Cytoplasmic axial filament protein (cafA), Pseudomonas putida [Q88PB3]

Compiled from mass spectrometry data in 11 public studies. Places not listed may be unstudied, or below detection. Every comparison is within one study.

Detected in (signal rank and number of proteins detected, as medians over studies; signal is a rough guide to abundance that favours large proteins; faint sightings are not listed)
cultured cells — rank 630 of 1900 (10 studies, middle half 540 to 660)

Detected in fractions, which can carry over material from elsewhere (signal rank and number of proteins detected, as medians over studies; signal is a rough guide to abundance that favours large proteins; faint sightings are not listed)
cultured cells, membranes — rank 740 of 2400 (1 study)

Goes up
Pseudomonas putida KT2440 wild-type strain cultures; acetate vs glucose as carbon source: 1.6x (n=3)
Pseudomonas putida KT2440 isoprenol-producing CRISPRi strains; CRISPRi of PP_0812, PP_0815 vs control strain: 1.8x (n=3)

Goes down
genome-reduced Pseudomonas putida KT2440 SEM1.4 cells grown on acetate minimal medium; acetate-evolved clone vs parental strain, both grown in 100 mM acetate: 1.6x (n=4)